## Mus musculus Stk4 – Serine/threonine-protein kinase 4 [Q9JI11]

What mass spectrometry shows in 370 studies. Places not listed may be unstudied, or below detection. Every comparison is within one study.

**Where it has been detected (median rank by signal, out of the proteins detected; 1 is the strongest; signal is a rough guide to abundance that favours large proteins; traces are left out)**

  spleen T cells [#170 of 3300 (1 study)]
  CD4+ T cells [#370 of 6100 (9 studies, middle half 300 to 830)]
  T cells [#340 of 5100 (4 studies, 280 to 1600)]
  lung neutrophils [#320 of 4000 (2 studies, 310 to 330)]
  naive CD8+ T cells [#360 of 4700 (2 studies, 260 to 460)]
  B cells [#430 of 6000 (3 studies, 350 to 790)]
  bone marrow pro/pre-B cells [#440 of 4200 (1 study)]
  bone marrow neutrophils [#440 of 3700 (4 studies, 240 to 550)]
  Th2 cells [#630 of 7200 (2 studies, 540 to 710)]
  spleen B cells [#580 of 5900 (2 studies, 400 to 750)]
  mast cells [#620 of 6600 (1 study)]
  peritoneal mast cells [#520 of 4700 (1 study)]
  blood myeloid cells [#620 of 6000 (1 study)]
  naive CD4+ T cells [#490 of 3500 (4 studies, 80 to 850)]
  γδT17 cells [#660 of 6100 (1 study)]
  Hoxb8-derived neutrophils [#550 of 3900 (1 study)]
  spleen [#690 of 6100 (13 studies, middle half 540 to 1200)]
  lymph node T cells [#790 of 7000 (1 study)]
  Hoxb8-FL cells [#490 of 2600 (1 study)]
  CD8+ T cells [#780 of 6500 (15 studies, middle half 560 to 1300)]
  natural killer cells [#660 of 4600 (2 studies, 400 to 920)]
  preosteoclasts [#740 of 5600 (1 study)]
  marginal zone B cells [#710 of 4900 (1 study)]
  splenic marginal zone B cells [#710 of 4900 (1 study)]
  peritoneal exudate cells [#700 of 4700 (1 study)]
  splenic CD4+ T cells [#430 of 1700 (1 study)]
  bone marrow monocytes [#680 of 4100 (1 study)]
  blood basophils [#640 of 3700 (1 study)]
  spinal cord macrophages [#1000 of 8400 (1 study)]
  activated splenocytes [#810 of 5000 (1 study)]
  immortalized macrophages [#810 of 4900 (1 study)]
  activated B cells [#1000 of 7800 (2 studies, 890 to 1100)]
  blood progenitor cells [#1100 of 8300 (1 study)]
  Hoxb8-derived macrophages [#840 of 5100 (2 studies, 680 to 1000)]
  pre-B cells [#640 of 3000 (2 studies, 510 to 780)]
  monocytic MDSCs [#510 of 1900 (1 study)]
  hematopoietic progenitor cells [#1000 of 6600 (1 study)]
  Th17 cells [#850 of 4600 (2 studies, 690 to 1000)]
  induced regulatory T cells [#800 of 3800 (1 study)]
  bone marrow inflammatory monocytes [#1100 of 6700 (1 study)]
  thymus [#1200 of 7800 (3 studies, 330 to 1400)]
  hematopoietic stem cells [#520 of 1500 (3 studies, 320 to 1800)]
  lineage-negative bone marrow cells [#850 of 4000 (1 study)]
  AML cells [#1000 of 5600 (1 study)]
  preMegE bone marrow progenitors [#920 of 4200 (1 study)]
  cultured microglia [#1200 of 7000 (1 study)]
  BMA3.1A7 cells [#1100 of 5500 (1 study)]
  T-cell blasts [#980 of 4100 (1 study)]
  MutuDC cells [#1300 of 6400 (1 study)]
  Hoxb8 progenitor cells [#1100 of 4800 (1 study)]
  Hepa 1-6 cells [#1400 of 7800 (1 study)]
  splenic red pulp macrophages [#1300 of 6400 (1 study)]
  cytotoxic T cells [#1300 of 6600 (5 studies, 900 to 1800)]
  bone marrow-derived macrophages [#1100 of 4300 (12 studies, middle half 1000 to 1200)]
  peritoneal macrophages [#1400 of 6800 (1 study)]
  macrophages [#1300 of 5500 (2 studies)]
  spermatogonia [#1400 of 5900 (2 studies)]
  embryonic cerebral cortex [#1400 of 6200 (2 studies, 320 to 2600)]
  bone marrow [#1200 of 4400 (4 studies, 680 to 2200)]
  MH22a cells [#1500 of 6300 (1 study)]
  IMG microglial cells [#1700 of 7700 (2 studies, 1400 to 1900)]
  intestinal epithelial cells [#1700 of 7300 (1 study)]
  microglia [#1600 of 6000 (9 studies, middle half 1500 to 1800)]
  spermatocytes [#1700 of 7000 (1 study)]
  forearm bone [#1600 of 6400 (1 study)]
  femur [#1600 of 6200 (1 study)]
  preCFU-E bone marrow progenitors [#1400 of 4400 (1 study)]
  kidney abscess (Mus musculus with Staphylococcus aureus) [#960 of 2100 (1 study)]
  Pfa1 cells [#1400 of 4100 (1 study)]
  synovial fluid [#950 of 2000 (1 study)]
  pelvis [#1700 of 6100 (1 study)]
  immortalized bone marrow-derived macrophages [#1400 of 4400 (5 studies, 1100 to 2700)]
  right atrium [#1600 of 5500 (1 study)]
  forebrain [#1900 of 7600 (1 study)]
  J774A.1 cells [#1800 of 5900 (1 study)]
  osteoclasts [#1400 of 3400 (1 study)]
  activated CD4+ T cells [#1600 of 4600 (2 studies, 890 to 2300)]
  gastric epithelial cells [#1600 of 4400 (1 study)]
  bone marrow-derived dendritic cells [#1300 of 2900 (2 studies, 910 to 1600)]
  calvaria [#1700 of 4600 (1 study)]
  lung [#1900 of 5700 (18 studies, middle half 1400 to 2100)]
  lung tumor [#1800 of 5000 (2 studies, 1300 to 2200)]
  MIN6 cells [#2400 of 8300 (1 study)]
  lung fibroblasts [#2200 of 7100 (1 study)]
  left atrium [#1900 of 5500 (1 study)]
  dorsal root ganglion macrophages [#1100 of 1900 (1 study)]
  N9 microglia [#2100 of 6300 (1 study)]
  corpus callosum [#1800 of 4500 (1 study)]
  alveolar macrophages [#1800 of 4000 (1 study)]
  gonadal white adipocytes [#2400 of 7600 (1 study)]
  Ba/F3 cells [#2000 of 4900 (3 studies, 1100 to 2000)]
  leukemia stem cells [#2200 of 6100 (2 studies, 920 to 3400)]
  neocortex [#2000 of 5100 (1 study)]
  right ventricle [#2000 of 5100 (1 study)]
  stomach [#2500 of 7700 (3 studies, 1800 to 4400)]
  lung adenocarcinoma cells [#2100 of 5500 (1 study)]
  RAW264.7 cells [#2100 of 5100 (4 studies, 1100 to 2300)]
  cortical thymic epithelial cells [#1600 of 2900 (1 study)]
  testis [#2400 of 6600 (6 studies, 1900 to 3000)]
  epididymal white adipose tissue [#2100 of 4800 (3 studies, 1600 to 3000)]
  bone marrow-derived macrophages (Mus musculus with Mycobacterium avium) [#1400 of 2100 (1 study)]
  BV-2 cells [#2400 of 6200 (3 studies, 1400 to 2600)]
  RAW264.7 cells (Mus musculus with Streptococcus suis) [#1600 of 2800 (1 study)]
  gastruloids [#2300 of 5500 (1 study)]
  intestine [#2700 of 7600 (3 studies, 2100 to 3300)]
  colon (Mus musculus with Citrobacter rodentium) [#2100 of 4700 (1 study)]
  cortical neurons [#2200 of 4900 (5 studies, 1900 to 3200)]
  ML-1 cells [#2600 of 7000 (1 study)]
  thoracic aorta [#2800 of 7900 (1 study)]
  fetal liver HSPCs [#1800 of 3300 (1 study)]
  alveolar type 2 cells [#2000 of 3700 (1 study)]
  round spermatids [#2700 of 7000 (1 study)]
  pancreatic cancer organoids [#2300 of 5100 (1 study)]
  embryonic fibroblasts [#2700 of 6700 (11 studies, middle half 2500 to 3800)]
  glomeruli [#3200 of 9700 (1 study)]
  left ventricle [#2300 of 4900 (1 study)]
  podocytes [#2900 of 7400 (1 study)]
  colon epithelial cells [#2600 of 5800 (4 studies, 1600 to 3200)]
  head [#2600 of 5800 (1 study)]
  cortical neurons (Mus musculus with West Nile virus) [#2500 of 4800 (1 study)]
  colon [#3200 of 8200 (4 studies, 1100 to 4600)]
  subcutaneous white adipose tissue [#3000 of 7100 (2 studies, 2300 to 3700)]
  pancreatic epithelial cells [#2600 of 5400 (1 study)]
  ileum [#2800 of 6100 (1 study)]
  distal colon [#2900 of 6000 (1 study)]
  embryonic stem cells [#2700 of 5300 (20 studies, middle half 2000 to 3300)]
  posterior presomitic mesoderm [#3200 of 7400 (1 study)]
  NIH-3T3 cells [#3100 of 6800 (1 study)]
  proximal colon [#2900 of 5900 (1 study)]
  hippocampus [#3100 of 6500 (13 studies, middle half 2900 to 3300)]
  kidney medullary cells [#2500 of 4200 (1 study)]
  morula [#2500 of 4300 (2 studies, 1700 to 3300)]
  embryo head [#3300 of 7400 (1 study)]
  ovary [#3200 of 6900 (2 studies, 2800 to 3500)]
  liver-recruited macrophages [#2600 of 4600 (1 study)]
  embryo [#2800 of 5400 (2 studies, 2800 to 2900)]
  mIMCD3 cells [#2900 of 5400 (1 study)]
  spinal cord stem cell cultures [#2800 of 4900 (1 study)]
  liver [#3100 of 6200 (31 studies, middle half 2700 to 3700)]
  inhibitory forebrain neurons [#2400 of 3800 (1 study)]
  somites [#3500 of 7500 (1 study)]
  CGR8 cells [#3100 of 6000 (1 study)]
  cortical cultures (Mus musculus with Human alphaherpesvirus 1) [#2600 of 4100 (1 study)]
  heart [#3000 of 5700 (4 studies, 1600 to 3300)]
  kidney [#3300 of 6800 (9 studies, middle half 2800 to 4000)]
  small intestine [#3100 of 6000 (2 studies, 3100 to 3200)]
  cerebral cortex [#3400 of 7000 (4 studies, 1900 to 4600)]
  cortical cultures [#2600 of 4200 (1 study)]
  paw skin [#3400 of 6900 (2 studies, 3200 to 3500)]
  B16 cells [#3000 of 5600 (1 study)]
  late 2-cell embryo [#2900 of 5200 (2 studies, 2600 to 3200)]
  thalamus [#3800 of 8800 (1 study)]
  cerebellum [#2800 of 4800 (2 studies, 2000 to 3700)]
  astrocytes [#3400 of 6800 (2 studies, 3300 to 3500)]
  pancreatic islets [#3800 of 8500 (2 studies, 3100 to 4500)]
  brown adipose tissue [#3100 of 5700 (2 studies, 3000 to 3300)]
  cortical astrocytes [#3400 of 6500 (1 study)]
  brain [#3500 of 6900 (15 studies, middle half 2700 to 4400)]
  striatum [#3600 of 7200 (4 studies, 3200 to 4900)]
  neuroblastoma tumor [#3900 of 8200 (2 studies, 3300 to 4600)]
  hippocampal neurons [#3700 of 7300 (2 studies, 2800 to 4600)]
  anterior presomitic mesoderm [#3800 of 7500 (1 study)]
  E0771 cells [#3400 of 6000 (1 study)]
  small cell lung cancer cells [#3300 of 5700 (1 study)]
  B16-F10 cells [#3900 of 7400 (1 study)]
  sciatic nerve [#3700 of 6700 (4 studies, 2200 to 4000)]
  hypothalamus [#3700 of 6600 (2 studies, 3500 to 3900)]
  LM3 cells [#3500 of 5800 (1 study)]
  late 1-cell embryo [#3300 of 5200 (2 studies, 3100 to 3600)]
  prefrontal cortex [#3700 of 6400 (1 study)]
  MII oocytes [#3400 of 5200 (2 studies, 3300 to 3400)]
  gonadal adipose tissue [#3700 of 6400 (1 study)]
  retinal progenitor cells [#3200 of 4700 (1 study)]
  primary neurons [#4500 of 9200 (1 study)]
  large intestine [#4000 of 7300 (1 study)]
  Paneth cells (Mus musculus with Salmonella enterica) [#3200 of 4600 (1 study)]
  retina [#4100 of 7500 (2 studies, 3700 to 4600)]
  pluripotent stem cells [#4000 of 7000 (1 study)]
  midbrain [#3400 of 5100 (1 study)]
  iKras PDAC cells [#3400 of 5100 (1 study)]
  subcutaneous adipose tissue [#3800 of 6200 (2 studies, 1700 to 6000)]
  skeletal muscle [#4400 of 7500 (2 studies, 3200 to 5500)]
  NSC-34 cells [#4000 of 6300 (1 study)]
  dorsal root ganglion [#4800 of 8800 (2 studies, 3100 to 6500)]
  glomerulus [#4100 of 6300 (1 study)]
  visceral adipose tissue [#4100 of 6300 (2 studies, 2600 to 5600)]
  pancreas [#4500 of 7400 (2 studies, 4000 to 4900)]
  liver sinusoidal endothelial cells [#4300 of 6500 (1 study)]
  tenocytes [#4200 of 6200 (1 study)]
  colon epithelium (Mus musculus with Citrobacter rodentium) [#4300 of 6300 (1 study)]
  cortex [#4500 of 6700 (1 study)]
  adipose tissue [#4500 of 6500 (1 study)]
  hepatoma cells [#5100 of 8600 (1 study)]
  kidney glomerulus [#5200 of 8800 (1 study)]
  pancreatic cancer cells [#4900 of 7100 (1 study)]

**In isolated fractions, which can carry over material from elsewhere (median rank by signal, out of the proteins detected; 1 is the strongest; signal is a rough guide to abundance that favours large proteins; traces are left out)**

  bone marrow neutrophils, neutrophil extracellular traps [#590 of 4600 (1 study)]
  bone marrow, cytoplasm [#880 of 7300 (1 study)]
  bone marrow neutrophils, neutrophil extracellular traps (Mus musculus with SFTS virus) [#820 of 4200 (1 study)]
  liver, extracellular matrix [#670 of 2800 (1 study)]
  T-cell blasts, T-cell immunological synaptosomes [#830 of 3300 (1 study)]
  MH-S cells, extracellular vesicles [#1100 of 4300 (1 study)]
  bone marrow, membranes [#1700 of 8500 (1 study)]
  lung, nuclear extract [#2100 of 7400 (1 study)]

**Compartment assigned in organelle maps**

  cytoplasm [liver]

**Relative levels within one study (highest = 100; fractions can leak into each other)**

  right atrium 100, left atrium 75, right ventricle 54, left ventricle 38
  spleen 100, thymus 92, lung 30
  bone marrow 100, spleen 85, lung 67, subcutaneous white adipose tissue 53, down to brain 33
  dorsal root ganglion 100, paw skin 82, sciatic nerve 60, dorsal spinal cord 33
  fractions of neural stem cells: cytosol 100, whole 76, nucleus 43

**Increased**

  mouse embryonic stem cells (E14TG2a) differentiated towards epiblast-like cells | 24 h of epiblast-like cell induction vs untreated | 1.5x (n=4)
  mouse embryonic stem cells (E14TG2a) differentiated towards epiblast-like cells | 48 h of epiblast-like cell induction vs untreated | 1.8x (n=4)
  mouse embryonic stem cells (E14TG2a) differentiated towards epiblast-like cells | 72 h of epiblast-like cell induction vs untreated | 1.8x (n=4)
  mouse E14Tg2a embryonic stem cells | epiblast-like stem cells (72 h) vs 2iL ground state | 1.5x (n=3)
  mouse E14Tg2a embryonic stem cells | 2iL to serum/LIF for 3 days vs 2iL | 1.7x (n=3)
  mouse E14Tg2a embryonic stem cells | 2iL to serum/LIF for 7 days vs 2iL | 1.7x (n=3)
  neutrophils differentiated from mouse Hoxb8 cells for 4 days vs mouse Hoxb8 cell-derived progenitors, before differentiation | day 4 neutrophils vs day 0 progenitors, control cells | 2.7x (n=3)
  cytoplasmic fraction of livers from 3-month-old C57BL/6 mice | hepatocyte-specific Atg7 knockout vs control | 1.9x
  quiescent primary lung fibroblasts from mice, grown to confluence in culture | 450 mOsm/l medium vs 350 mOsm/l control, both at 37 °C | 1.3x (n=2)
  purified monocytic myeloid-derived suppressor cells differentiated ex vivo from bone marrow of C57BL/6 mice vs ex vivo differentiated bone marrow-derived myeloid cells of C57BL/6 mice cultured in B16F0-MCSF conditioned medium | monocytic MDSC vs TAM | 2.4x (n=3)
  oocytes isolated from mouse ovaries | postnatal day 5 vs day 2 | 1.8x (n=6)
  pancreas of mice | cerulein-induced acute pancreatitis vs sham | 2.2x (n=6)
  pancreatic islets of female mice | beta-cell Vps41 knockout vs floxed control | 1.9x (n=3)
  right ventricle of mice | Pkp2 conditional knockout vs control | 1.4x (n=5)
  back skin of adult mice | imiquimod with vehicle gel vs vehicle gel only | 1.6x (n=6)
  spleen of C57BL/6J mice | 4 weeks vs 1 week of age | 2.1x (n=10)

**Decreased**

  primary B cells from mouse lymph nodes, activated in culture | LPS + IL-4 stimulation vs naive | 1.7x (n=3)
  primary B cells from mouse lymph nodes | activated vs naive | 1.8x (n=3)
  CD19+ B cells sorted from lymph nodes of adult C57BL/6 mice | LPS and IL-4 (24 h) vs naive | 1.7x (n=3)
  B cells purified from lymph nodes of adult C57BL/6 mice | anti-CD40 + IL-4 (40 h) vs naive | 2x (n=3)
  B cells purified from lymph nodes of adult C57BL/6 mice | anti-IgM (40 h) vs naive | 1.8x (n=3)
  B cells purified from lymph nodes of adult C57BL/6 mice | anti-IgM + anti-CD40 (40 h) vs naive | 2.1x (n=3)
  B cells purified from lymph nodes of adult C57BL/6 mice | anti-IgM + anti-CD40 + IL-4 (40 h) vs naive | 2.7x (n=3)
  B cells purified from lymph nodes of adult C57BL/6 mice | anti-IgM + IL-4 (40 h) vs naive | 2.5x (n=3)
  sorted CD45-intermediate B220-intermediate IgM-negative pro- and pre-B cell precursors from bone marrow of mice | leukemia with homozygous mutant IL7R vs control pro/pre-B cells | 1.6x (n=3)
  primary CD4+ T cells from mice transduced with an empty vector | CD3/CD28 activation for 24 h vs non-stimulated, empty vector | 1.9x (n=4)
  primary CD4+ T cells from mice transduced with an empty vector | CD3/CD28 activation for 48 h vs non-stimulated, empty vector | 2.4x (n=4)
  CD8+ T cells from wild-type mice | CD3/CD28 stimulation for 48 h vs not stimulated, Foxk1 knockout | 3.1x (n=4)
  EpCAM+ colonic epithelial cells sorted from distal colon of C57BL/6 mice | wild-type C. rodentium-attached cells (6 dpi) vs uninfected | 1.6x (n=3)
  EpCAM+ colonic epithelial cells sorted from distal colon of C57BL/6 mice | CRM12 C. rodentium-attached cells (6 dpi) vs uninfected | 1.5x (n=3)
  cytoplasmic fraction of livers from 3-month-old C57BL/6 mice | p62 T352A knock-in vs p62 wild type, both with hepatocyte Atg7 knockout | 1.9x
  allograft tumors of mouse melanoma cells grown in C57BL/6 mice | Ndufs4 knockout vs non-targeting control | 1.5x (n=4)
  naive CD4+ T cells purified from spleens of mice | 24 h activation with anti-CD3/CD28 vs resting, young mice | 2.1x (n=3)
  flow-sorted splenic CD4+ T cells from Plasmodium chabaudi-infected mice at day 6 of infection | activated (CD11a-positive) vs control (CD11a-negative) CD4+ T cells, in wild-type mice | 1.7x (n=3)
  flow-sorted splenic CD4+ T cells from Plasmodium chabaudi-infected mice at day 6 of infection | activated (CD11a-positive) vs control (CD11a-negative) CD4+ T cells, in P2rx7 knockout mice | 2.2x (n=3)

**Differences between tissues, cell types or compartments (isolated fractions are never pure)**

  Mus musculus | dorsal spinal cord vs dorsal root ganglia | 2.9x lower (n=6)
  Mus musculus | abscess vs cortex, 4 days post infection | quantified only in Abscess 4 dpi (n=3)
  heart tissue of mice | left atrium vs left ventricle | 1.7x higher (n=3)
  Mus musculus | lung vs kidney | quantified only in lung (n=3)
  Mus musculus nuclear extract | lung vs liver, ZT7 | 2.6x higher (n=3)
  Mus musculus nuclear extract | lung vs liver, ZT10 | 1.9x higher (n=3)
  mouse neural stem cells | nucleus vs whole cell input | 1.7x lower (n=4)
  mouse neural stem cells | nucleus vs cytosol | 2.3x lower (n=4)
  Mus musculus | pDC vs cDC1 | 1.7x higher (n=4)
  Mus musculus | preCFU-E vs preMegE, both wild type | 1.9x lower (n=3)
  heart tissue of mice | right atrium vs right ventricle | 1.7x higher (n=3)
  Mus musculus T-cell blasts | TIS vs parental cell lysate | 1.6x higher (n=3)
  Mus musculus T-cell blasts | exosomes vs parental cell lysate | 5x lower (n=3)

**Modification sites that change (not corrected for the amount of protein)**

  S320 phosphorylation (Q9JI11): quiescent primary lung fibroblasts from mice, grown to confluence in culture | 450 mOsm/l medium vs 350 mOsm/l control, both at 37 °C | 1.3x higher (n=2)
  S320 phosphorylation (Q9JI11): quiescent primary lung fibroblasts from mice, grown to confluence in culture | 32 °C vs 37 °C, both in 350 mOsm/l medium | 1.4x higher (n=2)
  S410 phosphorylation (Q9JI11): mouse Ba/F3 pro-B cells expressing JAK2 | JAK2 V617F vs wild-type JAK2, both untreated | 2.1x lower (n=4)
  S418 phosphorylation (Q9JI11): mouse 3T3-L1 adipocytes differentiated in culture | insulin (100 nM, 10 min) vs no insulin, in MPQ-treated cells | 1.6x higher (n=4)